Title: Equus caballus LCLAT1 lysocardiolipin acyltransferase 1 [ENSECAP00000021952]

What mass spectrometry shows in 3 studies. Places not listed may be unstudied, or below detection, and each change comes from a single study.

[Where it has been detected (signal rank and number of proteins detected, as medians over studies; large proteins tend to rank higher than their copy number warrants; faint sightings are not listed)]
- right ventricle: rank 490 of 4600 (1 study)
- right atrium: rank 1100 of 3900 (2 studies, 510 to 1800)
- left ventricle: rank 1100 of 3600 (2 studies, 400 to 1900)
- left atrium: rank 1200 of 3100 (3 studies, 580 to 1800)